== OAT (Ornithine aminotransferase), Felis catus ==

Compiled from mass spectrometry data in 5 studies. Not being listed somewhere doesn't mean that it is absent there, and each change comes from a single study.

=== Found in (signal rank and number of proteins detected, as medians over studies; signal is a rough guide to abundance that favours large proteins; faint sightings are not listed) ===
• renal cortex  rank 500 of 2600 (1 study)
• renal medulla  rank 510 of 2400 (1 study)
• brain  rank 560 of 1300 (1 study)
• oocytes  rank 1200 of 3200 (1 study)
• connective tissue  rank 1200 of 1800 (1 study)

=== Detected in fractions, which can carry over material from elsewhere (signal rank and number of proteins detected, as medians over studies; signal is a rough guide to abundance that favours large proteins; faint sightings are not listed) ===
• kidney, amyloid fibril extract  rank 110 of 390 (1 study)